== Danio rerio cygb1 (Cytoglobin-1) ==

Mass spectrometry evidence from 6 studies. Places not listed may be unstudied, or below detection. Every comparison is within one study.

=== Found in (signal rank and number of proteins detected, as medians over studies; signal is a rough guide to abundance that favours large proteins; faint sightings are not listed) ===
• PAC2 cells; no. 680 of 6400 (1 study)
• sperm; no. 920 of 4700 (1 study)
• gastrointestinal tract; no. 850 of 1700 (1 study)
• larva; no. 2400 of 6000 (1 study)
• larval trunk; no. 2600 of 5700 (1 study)
• liver; no. 2600 of 5200 (1 study)

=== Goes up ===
• zebrafish PAC2 embryonic cell line cultured cells; day 14 (stationary phase) vs day 8 (exponential phase): 1.8x (n=4)
• zebrafish PAC2 embryonic cell line cultured cells; day 28 (late stationary phase) vs day 4 (early exponential phase): 1.6x (n=3)